**Anoctamin (ANO6) in Bos taurus**

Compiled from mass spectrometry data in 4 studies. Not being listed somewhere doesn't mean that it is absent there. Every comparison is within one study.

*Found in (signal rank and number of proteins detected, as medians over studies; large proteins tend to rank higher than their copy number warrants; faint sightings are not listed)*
myoblasts  no. 1400 of 4800 (1 study)
peripheral blood lymphocytes  no. 1000 of 1900 (1 study)
granulosa cells  no. 2200 of 4100 (1 study)
kidney  no. 2700 of 5200 (1 study)

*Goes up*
conventional differentiation medium vs undifferentiated myoblasts in myoblast medium — primary bovine myoblast lines derived from skeletal muscle and expanded in culture — 2.1× (n=2)